Title: TCTP Translationally-controlled tumor protein homolog, Zea mays [Q8H6A5]

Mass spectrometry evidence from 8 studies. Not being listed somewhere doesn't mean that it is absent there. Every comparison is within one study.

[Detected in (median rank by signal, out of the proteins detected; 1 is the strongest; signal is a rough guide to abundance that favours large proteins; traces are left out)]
- root (Zea mays with Herbaspirillum seropedicae)	#120 of 1000 (1 study)
- leaf	#170 of 1400 (2 studies, 90 to 250)
- root	#250 of 1600 (2 studies, 89 to 420)
- embryo	#1200 of 1700 (1 study)

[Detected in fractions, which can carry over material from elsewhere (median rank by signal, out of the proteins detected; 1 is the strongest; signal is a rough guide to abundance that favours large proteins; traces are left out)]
- root, soluble fraction	#33 of 1100 (1 study)
- leaf, depleted of abundant proteins	#130 of 2100 (1 study)

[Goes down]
- RuBisCO-depleted leaf extracts of maize inbred B73; drought (10 days) vs well-watered, in inbred B73: 1.6-fold (n=3)